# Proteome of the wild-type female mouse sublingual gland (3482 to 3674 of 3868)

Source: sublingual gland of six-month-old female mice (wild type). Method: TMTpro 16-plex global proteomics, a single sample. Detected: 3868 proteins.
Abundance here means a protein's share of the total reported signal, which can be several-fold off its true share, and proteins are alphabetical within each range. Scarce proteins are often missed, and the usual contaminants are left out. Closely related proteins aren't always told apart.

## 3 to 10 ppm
Aladin (Aaas); ATP-binding cassette sub-family B member 6 (Abcb6); ATP-binding cassette sub-family C member 4 (Abcc4); Disintegrin and metalloproteinase domain-containing protein 9 (Adam9); Adenylate cyclase type 6 (Adcy6); Arf-GAP with GTPase, ANK repeat and PH domain-containing protein 3 (Agap3); Alkyldihydroxyacetonephosphate synthase, peroxisomal (Agps); Adenylate kinase 4, mitochondrial (Ak4); A-kinase anchor protein 13 (Akap13); Chitobiosyldiphosphodolichol beta-mannosyltransferase (Alg1); Anaphase-promoting complex subunit 4 (Anapc4); AP-1 complex subunit gamma-like 2 (Ap1g2); RNA helicase aquarius (Aqr).
E3 ubiquitin-protein ligase ARIH2 (Arih2); ADP-ribosylation factor-like protein 5A (Arl5a); Sodium/potassium-transporting ATPase subunit alpha-2 (Atp1a2); Plasma membrane calcium-transporting ATPase 4 (Atp2b4); Ataxin-2 (Atxn2); Ataxin-7-like protein 3B (Atxn7l3b); Bridging integrator 3 (Bin3); BLOC-1-related complex subunit 7 (Borcs7); Phospholipid transfer protein C2CD2L (C2cd2l); Complement component C8 beta chain (C8b); Carbonic anhydrase 5B, mitochondrial (Ca5b); Coiled-coil and C2 domain-containing protein 1A (Cc2d1a); Cyclin-Y (Ccny).
Cdc42 effector protein 4 (Cdc42ep4); Phosphatidate cytidylyltransferase 1 (Cds1); Cadherin EGF LAG seven-pass G-type receptor 3 (Celsr3); Choline/ethanolamine kinase (Chkb); Neural cell adhesion molecule L1-like protein (Chl1); Charged multivesicular body protein 7 (Chmp7); Tetranectin (Clec3b); Lipid scramblase CLPTM1L (Clptm1l); Collagen alpha-1(VII) chain (Col7a1); Ubiquinone biosynthesis protein COQ4 homolog, mitochondrial (Coq4); 2-methoxy-6-polyprenyl-1,4-benzoquinol methylase, mitochondrial (Coq5); Alpha-crystallin B chain (Cryab); Cleavage stimulation factor subunit 3 (Cstf3).
NADPH oxidase 2 (Cybb); Small ribosomal subunit protein mS29 (Dap3); Dopamine beta-hydroxylase (Dbh); Dynactin subunit 5 (Dctn5); Probable ATP-dependent RNA helicase DDX47 (Ddx47); DENN domain-containing protein 3 (Dennd3); Derlin-3 (Derl3); ATP synthase subunit s, mitochondrial (Dmac2l); DmX-like protein 2 (Dmxl2); D-aminoacyl-tRNA deacylase 2 (Dtd2); Enoyl-CoA hydratase domain-containing protein 2, mitochondrial (Echdc2); Enhancer of mRNA-decapping protein 3 (Edc3); ER degradation-enhancing alpha-mannosidase-like protein 2 (Edem2).
Endonuclease/exonuclease/phosphatase family domain-containing protein 1 (Eepd1); Eukaryotic translation initiation factor 2-alpha kinase 3 (Eif2ak3); Eukaryotic translation initiation factor 4 gamma 3 (Eif4g3); ER membrane protein complex subunit 10 (Emc10); Band 4.1-like protein 5 (Epb41l5); Epithelial splicing regulatory protein 2 (Esrp2); Exosome complex component MTR3 (Exosc6); 40-kDa huntingtin-associated protein (F8a1); Focadhesin (Focad); Lysosomal acid glucosylceramidase (Gba1); GRB10-interacting GYF protein 2 (Gigyf2); Glycosyltransferase 8 domain-containing protein 1 (Glt8d1); RAB6-interacting golgin (Gorab).
Transcription initiation factor IIB (Gtf2b); General transcription factor IIE subunit 1 (Gtf2e1); Histidine--tRNA ligase, mitochondrial (Hars2); Hepatoma-derived growth factor-related protein 3 (Hdgfl3); Huntingtin-interacting protein K (Hypk); Interferon-induced helicase C domain-containing protein 1 (Ifih1); Phosphatidylinositol 3,4,5-trisphosphate 5-phosphatase 2 (Inppl1); Integrator complex subunit 3 (Ints3); Integrator complex subunit 4 (Ints4); Lysine-specific histone demethylase 1A (Kdm1a); Importin subunit alpha-5 (Kpna1); Ragulator complex protein LAMTOR5 (Lamtor5); Phospholysine phosphohistidine inorganic pyrophosphate phosphatase (Lhpp).
Volume-regulated anion channel subunit LRRC8D (Lrrc8d); Lipolysis-stimulated lipoprotein receptor (Lsr); Lymphocyte antigen 6C1 (Ly6c1); Cell growth-regulating nucleolar protein (Lyar); Epididymis-specific alpha-mannosidase (Man2b2); Microtubule-associated protein 1S (Map1s); Methyl-CpG-binding domain protein 3 (Mbd3); Homeobox protein Meis2 (Meis2); Methylated-DNA--protein-cysteine methyltransferase (Mgmt); Calcium uptake protein 2, mitochondrial (Micu2); MIF4G domain-containing protein (Mif4gd); Molybdopterin synthase sulfur carrier subunit (Mocs2); Adenylyltransferase and sulfurtransferase MOCS3 (Mocs3).
Large ribosomal subunit protein uL23m (Mrpl23); Large ribosomal subunit protein mL45 (Mrpl45); Small ribosomal subunit protein bS16m (Mrps16); DNA mismatch repair protein Msh2 (Msh2); Metastasis-associated protein MTA1 (Mta1); Translation initiation factor IF-2, mitochondrial (Mtif2); Phosphatidylinositol-3,5-bisphosphate 3-phosphatase MTMR3 (Mtmr3); Methionine synthase (Mtr); Unconventional myosin-Ig (Myo1g); Unconventional myosin-Va (Myo5a); Rab effector MyRIP (Myrip); Neurobeachin-like protein 2 (Nbeal2); Neural cell adhesion molecule 1 (Ncam1).
Serine/threonine-protein kinase Nek7 (Nek7); Nuclear factor NF-kappa-B p100 subunit (Nfkb2); Glucocorticoid receptor (Nr3c1); Nuclear receptor-binding protein 2 (Nrbp2); Iron-sulfur cluster transfer protein NUBPL (Nubpl); NudC domain-containing protein 3 (Nudcd3); NAD-capped RNA hydrolase NUDT12 (Nudt12); tRNA N6-adenosine threonylcarbamoyltransferase (Osgep); Putative monooxygenase p33MONOX (P33monox); Paralemmin-1 (Palm); 4'-phosphopantetheine phosphatase (Pank4); Protein mono-ADP-ribosyltransferase PARP4 (Parp4); Phosducin-like protein 3 (Pdcl3).
3-phosphoinositide-dependent protein kinase 1 (Pdpk1); Protein pelota homolog (Pelo); Phosphatidylinositol 4-kinase type 2-beta (Pi4k2b); Serine/threonine-protein kinase N2 (Pkn2); Phospholipid phosphatase 3 (Plpp3); Plastin-1 (Pls1); GDP-fucose protein O-fucosyltransferase 1 (Pofut1); DNA-directed RNA polymerase II subunit RPB1 (Polr2a); Protein O-linked-mannose beta-1,2-N-acetylglucosaminyltransferase 1 (Pomgnt1); Peptidyl-prolyl cis-trans isomerase G (Ppig); Serine/threonine-protein phosphatase 2A 65 kDa regulatory subunit A beta isoform (Ppp2r1b); Serine/threonine-protein phosphatase 4 regulatory subunit 3A (Ppp4r3a); Serine/threonine-protein phosphatase 6 regulatory subunit 2 (Ppp6r2).
Receptor-type tyrosine-protein phosphatase F (Ptprf); Uncharacterized protein C1orf50 homolog (Q5EBG8); UPF0449 protein C19orf25 homolog (Q9D7E4); DNA repair protein RAD50 (Rad50); Ral GTPase-activating protein subunit beta (Ralgapb); Rap guanine nucleotide exchange factor 3 (Rapgef3); Ras and EF-hand domain-containing protein homolog (Rasef); RNA-binding protein 12 (Rbm12); RAB11-binding protein RELCH (Relch); Replication factor C subunit 1 (Rfc1); Receptor-interacting serine/threonine-protein kinase 1 (Ripk1); E3 ubiquitin-protein ligase RING2 (Rnf2); E3 ubiquitin-protein ligase RNF31 (Rnf31).
Regulatory-associated protein of mTOR (Rptor); Ribosome biogenesis regulatory protein homolog (Rrs1); Ribosomal L1 domain-containing protein 1 (Rsl1d1); RNA 3'-terminal phosphate cyclase (RtcA); Runt-related transcription factor 2 (Runx2); RWD domain-containing protein 1 (Rwdd1); RWD domain-containing protein 4 (Rwdd4); SHC-transforming protein 1 (Shc1); Single Ig IL-1-related receptor (Sigirr); Solute carrier family 22 member 3 (Slc22a3); Mitochondrial basic amino acids transporter (Slc25a29); Acetyl-coenzyme A transporter 1 (Slc33a1); GDP-fucose transporter 1 (Slc35c1).
Solute carrier family 35 member C2 (Slc35c2); Schlafen family member 5 (Slfn5); Mothers against decapentaplegic homolog 4 (Smad4); Sorting nexin-4 (Snx4); Mitochondrial inner membrane m-AAA protease component paraplegin (Spg7); SRSF protein kinase 2 (Srpk2); Signal-transducing adaptor protein 2 (Stap2); Spermatid perinuclear RNA-binding protein (Strbp); TBC1 domain family member 13 (Tbc1d13); Transducin beta-like protein 3 (Tbl3); THO complex subunit 6 homolog (Thoc6); Mitochondrial import inner membrane translocase subunit Tim29 (Timm29); Transmembrane protein 102 (Tmem102).
Tumor necrosis factor receptor type 1-associated DEATH domain protein (Tradd); Trafficking protein particle complex subunit 6B (Trappc6b); E3 ubiquitin-protein ligase TRIM21 (Trim21); E3 ubiquitin-protein ligase TRIM56 (Trim56); tRNA (uracil-5-)-methyltransferase homolog A (Trmt2a); tRNA (guanine(37)-N(1))-methyltransferase (Trmt5); tRNA-splicing endonuclease subunit Sen34 (Tsen34); Ubiquitin-conjugating enzyme E2 J1 (Ube2j1); E3 ubiquitin-protein ligase UBR2 (Ubr2); Uridine-cytidine kinase 2 (Uck2); Uridine-cytidine kinase-like 1 (Uckl1); UDP-glucose 6-dehydrogenase (Ugdh); Vacuolar ATPase assembly protein VMA22 (Vma22).
Ribosome biogenesis protein WDR12 (Wdr12); WD repeat-containing protein 48 (Wdr48); WAS/WASL-interacting protein family member 2 (Wipf2); Protein wntless homolog (Wls); Serine/threonine-protein kinase WNK2 (Wnk2); Xaa-Pro aminopeptidase 3 (Xpnpep3); DNA repair protein XRCC1 (Xrcc1); Zinc finger CCCH domain-containing protein 14 (Zc3h14); Zinc finger RNA-binding protein (Zfr); Zinc finger protein 185 (Znf185); E3 ubiquitin-protein ligase ZNF598 (Znf598).